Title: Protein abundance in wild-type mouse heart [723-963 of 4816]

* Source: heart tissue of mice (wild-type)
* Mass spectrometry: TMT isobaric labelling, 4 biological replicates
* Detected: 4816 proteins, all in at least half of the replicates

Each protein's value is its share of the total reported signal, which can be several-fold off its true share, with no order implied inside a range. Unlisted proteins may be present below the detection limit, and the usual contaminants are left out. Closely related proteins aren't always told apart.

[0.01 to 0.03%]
* Iron-sulfur clusters transporter ABCB7, mitochondrial (Abcb7)
* ATP-binding cassette sub-family E member 1 (Abce1)
* 3-ketoacyl-CoA thiolase A, peroxisomal (Acaa1a/Acaa1b)
* Cytoplasmic aconitate hydratase (Aco1)
* Cytosolic acyl coenzyme A thioester hydrolase (Acot7)
* Actin-related protein 2 (Actr2)
* Alpha-adducin (Add1)
* Alcohol dehydrogenase class-3 (Adh5)
* Adenosylhomocysteinase (Ahcy)
* Aminoacyl tRNA synthase complex-interacting multifunctional protein 1 (Aimp1)
* Alpha-aminoadipic semialdehyde dehydrogenase (Aldh7a1)
* Annexin A11 (Anxa11)
* Annexin A4 (Anxa4)
* MICOS complex subunit Mic26 (Apoo)
* Actin-related protein 2/3 complex subunit 1A (Arpc1a)
* Aspartyl/asparaginyl beta-hydroxylase (Asph)
* Isoaspartyl peptidase/L-asparaginase (Asrgl1)
* V-type proton ATPase subunit B, brain isoform (Atp6v1b2)
* V-type proton ATPase subunit E 1 (Atp6v1e1)
* ATP synthase mitochondrial F1 complex assembly factor 1 (Atpaf1)
* Basal cell adhesion molecule (Bcam)
* 2-oxoisovalerate dehydrogenase subunit beta, mitochondrial (Bckdhb)
* Bcl-2-like protein 13 (Bcl2l13)
* BolA-like protein 3 (Bola3)
* Basigin (Bsg)
* Transcription factor BTF3 (Btf3)
* eIF5-mimic protein 1 (Bzw2)
* Complement C5 (C5)
* Calcium/calmodulin-dependent protein kinase type II subunit delta (Camk2d)
* Calpain-1 catalytic subunit (Capn1)
* Calpain-2 catalytic subunit (Capn2)
* 3-oxoacyl-[acyl-carrier-protein] reductase (Cbr4)
* Hsp90 co-chaperone Cdc37 (Cdc37)
* Complement factor I (Cfi)
* Coiled-coil-helix-coiled-coil-helix domain containing 10 (Chchd10)
* Charged multivesicular body protein 4b (Chmp4b)
* Creatine kinase U-type, mitochondrial (Ckmt1)
* Cytochrome c oxidase assembly factor 7 (Coa7)
* Coatomer subunit beta' (Copb2)
* Ubiquinone biosynthesis O-methyltransferase, mitochondrial (Coq3)
* Cytochrome c oxidase subunit 6A2, mitochondrial (Cox6a2)
* Cytochrome c oxidase subunit 7B, mitochondrial (Cox7b)
* Oxygen-dependent coproporphyrinogen-III oxidase, mitochondrial (Cpox)
* Rootletin (Crocc)
* Cathepsin B (Ctsb)
* Src substrate cortactin (Cttn)
* NADH-cytochrome b5 reductase 3 (Cyb5r3)
* ATP-dependent RNA helicase DDX19A (Ddx19a)
* Spliceosome RNA helicase Ddx39b (Ddx39b)
* Dihydroorotate dehydrogenase (quinone), mitochondrial (Dhodh)
* ATP-dependent RNA helicase A (Dhx9)
* DnaJ homolog subfamily C member 11 (Dnajc11)
* Dipeptidase 1 (Dpep1)
* Cytoplasmic dynein 1 light intermediate chain 1 (Dync1li1)
* Dynein light chain 2, cytoplasmic (Dynll2)
* Elongation factor 1-beta (Eef1b)
* Eukaryotic translation initiation factor 2 subunit 3, X-linked (Eif2s3x)
* Eukaryotic translation initiation factor 3 subunit B (Eif3b)
* Eukaryotic translation initiation factor 3 subunit C (Eif3c)
* Eukaryotic translation initiation factor 3 subunit F (Eif3f)
* Eukaryotic translation initiation factor 3 subunit H (Eif3h)
* Band 4.1-like protein 3 (Epb41l3)
* Coagulation factor XIII A chain (F13a1)
* Fatty acid-binding protein 5 (Fabp5)
* Fermitin family homolog 2 (Fermt2)
* Filamin-B (Flnb)
* Flotillin-2 (Flot2)
* Fascin (Fscn1)
* RNA-binding protein FXR1 (Fxr1)
* Neuromodulin (Gap43)
* Guanine nucleotide-binding protein G(i) subunit alpha-2 (Gnai2)
* Guanine nucleotide-binding protein G(s) subunit alpha isoforms short (Gnas)
* Glutathione peroxidase 1 (Gpx1)
* Glutathione peroxidase 3 (Gpx3)
* Glutathione S-transferase (Gsta1)
* Glutathione S-transferase omega-1 (Gsto1)
* Glutathione S-transferase P 1 (Gstp1)
* Interferon-induced very large GTPase 1 (Gvin1)
* Histone H1.3 (H1-3)
* Histone H1.5 (H1-5)
* Holocytochrome c-type synthase (Hccs)
* Hydroxymethylglutaryl-CoA lyase, mitochondrial (Hmgcl)
* Heterogeneous nuclear ribonucleoprotein A0 (Hnrnpa0)
* Heterogeneous nuclear ribonucleoprotein H (Hnrnph1)
* Heat shock protein beta-6 (Hspb6)
* Heat shock protein beta-7 (Hspb7)
* Heat shock protein 105 kDa (Hsph1)
* E3 ubiquitin-protein ligase HUWE1 (Huwe1)
* Hypoxia up-regulated protein 1 (Hyou1)
* Isocitrate dehydrogenase [NADP] cytoplasmic (Idh1)
* Immunoglobulin heavy constant gamma 2B (Ighg2b)
* Immunoglobulin kappa constant (Igkc)
* Inter-alpha-trypsin inhibitor heavy chain H2 (Itih2)
* Inter alpha-trypsin inhibitor, heavy chain 4 (Itih4)
* Far upstream element-binding protein 2 (Khsrp)
* Kelch-like protein 41 (Klhl41)
* Kynurenine--oxoglutarate transaminase 3 (Kyat3)
* L-2-hydroxyglutarate dehydrogenase, mitochondrial (L2hgdh)
* LIM and SH3 domain protein 1 (Lasp1)
* Leucyl-cystinyl aminopeptidase (Lnpep)
* Prolow-density lipoprotein receptor-related protein 1 (Lrp1)
* Alpha-2-macroglobulin receptor-associated protein (Lrpap1)
* Dual specificity mitogen-activated protein kinase kinase 1 (Map2k1)
* Microtubule-associated protein RP/EB family member 1 (Mapre1)
* Microtubule-associated protein tau (Mapt)
* Matrin-3 (Matr3)
* Mitochondrial calcium uniporter regulator 1 (Mcur1)
* NADP-dependent malic enzyme, mitochondrial (Me3)
* Corrinoid adenosyltransferase MMAB (Mmab)
* Large ribosomal subunit protein bL12m (Mrpl12)
* Large ribosomal subunit protein mL39 (Mrpl39)
* Myosin-11 (Myh11)
* Myosin-14 (Myh14)
* N-alpha-acetyltransferase 15, NatA auxiliary subunit (Naa15)
* Alpha-soluble NSF attachment protein (Napa)
* Neutral cholesterol ester hydrolase 1 (Nceh1)
* Complex I intermediate-associated protein 30, mitochondrial (Ndufaf1)
* NADH dehydrogenase [ubiquinone] 1 alpha subcomplex assembly factor 2 (Ndufaf2)
* Na(+)/H(+) exchange regulatory cofactor NHE-RF2 (Nherf2)
* Nucleobindin-1 (Nucb1)
* OCIA domain-containing protein 1 (Ociad1)
* Obg-like ATPase 1 (Ola1)
* Optic atrophy 3 protein homolog (Opa3)
* Protein kinase C and casein kinase II substrate protein 3 (Pacsin3)
* Bifunctional phosphoribosylaminoimidazole carboxylase/phosphoribosylaminoimidazole succinocarboxamide synthetase (Paics)
* Protein-L-isoaspartate(D-aspartate) O-methyltransferase (Pcmt1)
* Programmed cell death protein 5 (Pdcd5)
* Protein disulfide-isomerase A6 (Pdia6)
* PDZ and LIM domain protein 1 (Pdlim1)
* [Pyruvate dehydrogenase [acetyl-transferring]]-phosphatase 1, mitochondrial (Pdp1)
* ATP-dependent 6-phosphofructokinase, liver type (Pfkl)
* Phosphatidylinositol-binding clathrin assembly protein (Picalm)
* Phosphatidylinositol transfer protein alpha isoform (Pitpna)
* Pyridoxal phosphate homeostasis protein (Plpbp)
* Plastin-3 (Pls3)
* Mitochondrial-processing peptidase subunit beta (Pmpcb)
* NADPH--cytochrome P450 reductase (Por)
* Inorganic pyrophosphatase (Ppa1)
* Serine/threonine-protein phosphatase 2A 55 kDa regulatory subunit B alpha isoform (Ppp2r2a)
* Serine/threonine-protein phosphatase 5 (Ppp5c)
* cAMP-dependent protein kinase catalytic subunit alpha (Prkaca)
* Prostamide/prostaglandin F synthase (Prxl2b)
* Proteasome subunit alpha type-2 (Psma2)
* Proteasome subunit alpha type-4 (Psma4)
* Proteasome subunit alpha type-5 (Psma5)
* Proteasome subunit beta type-2 (Psmb2)
* Proteasome subunit beta type-5 (Psmb5)
* Proteasome subunit beta type-7 (Psmb7)
* 26S proteasome regulatory subunit 8 (Psmc5)
* 26S proteasome non-ATPase regulatory subunit 12 (Psmd12)
* 26S proteasome non-ATPase regulatory subunit 13 (Psmd13)
* 26S proteasome non-ATPase regulatory subunit 4 (Psmd4)
* 26S proteasome non-ATPase regulatory subunit 7 (Psmd7)
* Tyrosine-protein phosphatase non-receptor type 11 (Ptpn11)
* Glutamine--tRNA ligase (Qars1)
* Ras-related protein Rab-14 (Rab14)
* Arginine--tRNA ligase, cytoplasmic (Rars1)
* RNA binding motif protein, X-linked-like-1 (Rbmxl1)
* Transforming protein RhoA (Rhoa)
* Reactive oxygen species modulator 1 (Romo1)
* Large ribosomal subunit protein eL13 (Rpl13)
* Large ribosomal subunit protein uL22 (Rpl17)
* Large ribosomal subunit protein eL18 (Rpl18)
* Large ribosomal subunit protein eL20 (Rpl18a)
* Large ribosomal subunit protein uL14 (Rpl23)
* Large ribosomal subunit protein uL24 (Rpl26)
* Large ribosomal subunit protein eL28 (Rpl28)
* Large ribosomal subunit protein eL31 (Rpl31)
* Large ribosomal subunit protein eL32 (Rpl32)
* Large ribosomal subunit protein uL29 (Rpl35)
* Small ribosomal subunit protein eS17 (Rps17)
* Small ribosomal subunit protein eS25 (Rps25)
* Small ribosomal subunit protein uS7 (Rps5)
* Small ribosomal subunit protein eS8 (Rps8)
* RNA-splicing ligase RtcB homolog (Rtcb)
* Protein S100-A1 (S100a1)
* Protein S100-A6 (S100a6)
* SERPINE1 mRNA-binding protein 1 (Serbp1)
* Antithrombin-III (Serpinc1)
* Splicing factor 3B subunit 2 (Sf3b2)
* Alpha-sarcoglycan (Sgca)
* Delta-sarcoglycan (Sgcd)
* SH3 domain-containing kinase-binding protein 1 (Sh3kbp1)
* S-phase kinase-associated protein 1 (Skp1)
* ADP/ATP translocase 4 (Slc25a31)
* Sodium/calcium exchanger 1 (Slc8a1)
* Small muscular protein (Smpx)
* Sorbin and SH3 domain-containing protein 1 (Sorbs1)
* Stomatin (Stom)
* Serine-threonine kinase receptor-associated protein (Strap)
* Synapsin-2 (Syn2)
* Heterogeneous nuclear ribonucleoprotein Q (Syncrip)
* Synaptopodin 2-like protein (Synpo2l)
* FAST kinase domain-containing protein 4 (Tbrg4)
* Mitochondrial import inner membrane translocase subunit Tim10 (Timm10)
* Mitochondrial import inner membrane translocase subunit Tim8 A (Timm8a1)
* Mitochondrial import receptor subunit TOM5 homolog (Tomm5)
* Tubulin alpha-4A chain (Tuba4a)
* Tubulin beta-3 chain (Tubb3)
* Ubiquitin carboxyl-terminal hydrolase 15 (Usp15)
* Valine--tRNA ligase (Vars1)
* Vitronectin (Vtn)
* Tyrosine--tRNA ligase, cytoplasmic (Yars1)
* 14-3-3 protein theta (Ywhaq)

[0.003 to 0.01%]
* 4-aminobutyrate aminotransferase, mitochondrial (Abat)
* Alpha-2-HS-glycoprotein (Ahsg)
* Ankyrin-2 (Ank2)
* Apolipoprotein A-II (Apoa2)
* Rho GDP-dissociation inhibitor 1 (Arhgdia)
* Complement component C8 alpha chain (C8a)
* Cytoskeleton-associated protein 4 (Ckap4)
* Cardiomyopathy-associated protein 5 (Cmya5)
* Coronin-6 (Coro6)
* C-terminal-binding protein 1 (Ctbp1)
* Cullin-1 (Cul1)
* Far upstream element-binding protein 1 (Fubp1)
* Neutral alpha-glucosidase AB (Ganab)
* Golgi apparatus protein 1 (Glg1)
* Glycerol-3-phosphate dehydrogenase, mitochondrial (Gpd2)
* Eukaryotic peptide chain release factor GTP-binding subunit ERF3A (Gspt1/Gspt2)
* Histone H1.4 (H1-4)
* Heterogeneous nuclear ribonucleoprotein U-like protein 2 (Hnrnpul2)
* Leucine--tRNA ligase, cytoplasmic (Lars1)
* Lumican (Lum)
* Large ribosomal subunit protein uL15m (Mrpl15)
* Small ribosomal subunit protein mS27 (Mrps27)
* Methionine-R-sulfoxide reductase B2, mitochondrial (Msrb2)
* 5-oxoprolinase (Oplah)
* Polyadenylate-binding protein 1 (Pabpc1)
* Protein kinase C and casein kinase substrate in neurons protein 1 (Pacsin1)
* Paralemmin A kinase anchor protein (Pakap)
* Protein phosphatase 1 regulatory subunit 7 (Ppp1r7)
* Large ribosomal subunit protein eL14 (Rpl14)
* Large ribosomal subunit protein eL19 (Rpl19)
* Dolichyl-diphosphooligosaccharide--protein glycosyltransferase subunit 1 (Rpn1)
* Small ribosomal subunit protein eS12 (Rps12)
* Sulfide:quinone oxidoreductase, mitochondrial (Sqor)
* Thioredoxin-like protein 1 (Txnl1)
* Vacuolar protein sorting-associated protein 29 (Vps29)
* Tryptophan--tRNA ligase, cytoplasmic (Wars1)
* Xanthine dehydrogenase/oxidase (Xdh)